Title: MGAL_10B033051 – calcium/calmodulin-dependent protein kinase, Mytilus galloprovincialis

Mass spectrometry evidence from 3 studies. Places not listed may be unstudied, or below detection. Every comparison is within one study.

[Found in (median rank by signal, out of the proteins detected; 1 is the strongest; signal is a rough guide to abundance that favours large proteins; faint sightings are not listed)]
  hemocytes  rank 220 of 1100 (1 study)
  gill  rank 410 of 3600 (1 study)
  oocytes  rank 840 of 2700 (1 study)